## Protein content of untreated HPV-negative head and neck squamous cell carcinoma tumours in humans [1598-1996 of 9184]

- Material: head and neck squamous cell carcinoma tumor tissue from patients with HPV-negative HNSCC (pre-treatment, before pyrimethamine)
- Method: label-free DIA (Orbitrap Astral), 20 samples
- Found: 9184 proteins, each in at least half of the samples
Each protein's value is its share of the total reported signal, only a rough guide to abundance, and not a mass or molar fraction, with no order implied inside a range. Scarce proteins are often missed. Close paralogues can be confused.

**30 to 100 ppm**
A2ML1; ABI3; ACAA2; ACP1; ACTL6A; ACTN2; ADD1; ADI1; AEBP1; AFG3L2; AIMP1; AK3; AKR1C2; ALDH4A1; ANKFY1; ANKRD17; ANP32E; ANPEP; ANXA8L1; AP1G1; AP2M1; AP2S1; API5; ARF5; ARF6; ARG1.
ARHGAP4; ASS1; ATF2; ATP6V1E1; AZGP1; BAG4; BPI; BTF3; BUB3; C1QA; C1S; CA12; CAPRIN1; CARS1; CASP1; CAVIN2; CBR3; CD14; CD151; CD81; CDCP1; CDH13; CFHR3; CFI; CHD8; CHMP5.
CHORDC1; CIAPIN1; CLPX; CNOT10; CNP; COG8; COL11A1; COL18A1; COLGALT1; COMMD3; COPZ1; COX17; CPNE8; CRNN; CSDE1; CSK; CSNK2A1; CST3; CSTF2; CTSH; CTSL; CUL1; CUL3; CUTA; DCTN2; DCXR.
DDB1; DDR2; DDX39A; DDX42; DERL1; DHCR7; DKC1; DNAJB6; DOCK2; DPY30; DTYMK; DYNC1I2; ECI2; ECM1; EDC4; EHD1; EHD4; EIF1AY; EIF2A; EIF3F; EIF3M; EIF4E; EIF4G2; EIF5B; ELAVL2; ELOVL1.
ELP2; EPHX1; ESYT1; FAM25A/FAM25C/FAM25G; FBXL12; FEN1; FKBP5; FKBP9; FLG; FXR2; GET3; GGCT; GID8; GIPC1; GLUL; GMPPA; GMPPB; GMPR2; GPR107; GPS1; GSTM3; GYG1; HADH; HARS1; HCFC1; HDAC1.
HEBP1; HEBP2; HECTD1; HLA-E; HLA-G; HMOX1; HMOX2; HNRNPUL1; HSD17B12; HSDL2; HVCN1; IDH3G; IFIT1; IGF2BP3; IGHV3-30; IGKV1D-33/IGKV1-33; IGLV1-51; IGLV3-19; IGLV3-9; IKBIP; ILK; IST1; ITGA3; ITGAL; ITGAV; ITGB6.
ITPR3; ITSN2; KDM1A; KIDINS220; KIF13B; KIFBP; KIN; KPNA3; KRT7; LAMA4; LIN7A; LMF2; LSM6; LSM8; LTBP1; LUC7L2; MAP1B; MAP2K2; MAPK1; MAPK14; MAPK7; MAPRE3; MAT2B; MBNL1; MCTS1; METTL1.
MFAP2; MFAP4; MFAP5; MICALL1; MLEC; MMP1; MMP14; MMRN2; MMS19; MOGS; MPST; MRI1; MRPL12; MT-ATP8; MTAP; MYBBP1A; MYH1; MYH14; MYH2; MYH3; MYH8; MYL11; MYO1F; MYO6; NAPA; NAPB.
NAXE; NBAS; NCCRP1; NCOA5; NDUFA5; NDUFA9; NDUFAB1; NDUFC2; NDUFS1; NDUFS4; NEMF; NIBAN1; NIPSNAP2; NIT1; NNT; NOC2L; NOC3L; NOLC1; NOP56; NOP58; NPLOC4; NR3C1; NRAS; NUCKS1; NUDCD3; NUDT18.
NUDT5; NUP93; OCIAD1; OGFR; OXSR1; P3H1; PAK2; PALD1; PARP14; PCYOX1; PCYT1A; PDCD4; PDHB; PDLIM7; PEPD; PFDN1; PFDN2; PGAM5; PGLS; PGRMC2; PIH1D1; PITPNA; PLBD1; POLE3; POLR2E; PPBP.
PPP2CA; PPT1; PRCP; PRG3; PRKAR2A; PRMT5; PRPSAP1; PRRC1; PRRC2C; PSIP1; PSMB10; PSMB6; PSMD10; PSMD3; PSMD7; PSMD8; PSME3; PTK7; PURA; PURB; QDPR; QSOX1; RAB13; RAB34; RAB43; RANBP3.
RAP1B; RBBP7; RBM10; RBM39; RECQL; RELA; RETSAT; RMDN3; RO60; RPS15; RPS6KA3; RTRAF; RUVBL2; SAMD9; SAP18; SARNP; SBDS; SCAMP2; SCARB2; SCFD1; SCPEP1; SEC14L2; SEC23B; SEC24D; SEC62; SEPTIN8.
SERPINB6; SERPINB8; SERPIND1; SERPINF1; SERPINF2; SETX; SF3A1; SF3B3; SF3B4; SFXN3; SH3GL1; SHFL; SLC12A2; SLC43A2; SLC66A2; SLIRP; SLPI; SLURP2; SNRNP40; SNRNP70; SNRPA; SNRPC; SNRPF; SNX27; SNX6; SPAG9.
SPTA1; SQSTM1; SRM; SRP68; SRPRB; SRRT; SRSF9; SSH3; SSRP1; STAG2; STAT2; STX8; STXBP2; SUCLA2; SUGT1; SUMF2; SUN2; SYNE1; TACC2; TAP2; TBC1D5; TBCB; TBL1X; TFRC; TGM2; TIMM44.
TM9SF2; TMEM30A; TMEM87A; TMSB10; TMX2; TNFAIP2; TNKS; TNPO1; TNS3; TOMM22; TRAF3IP3; TRAP1; TTLL12; TXNDC12; UBA5; UBAP2; UCHL3; UFC1; UGDH; UGGT1; UPP1; USP5; UTRN; VAMP3; VAMP8; VAPB.
WASHC5; XAB2; XIRP1; YARS2; YTHDF2; ZC3H4; ZC3HAV1; ZMYM4; ZNF324.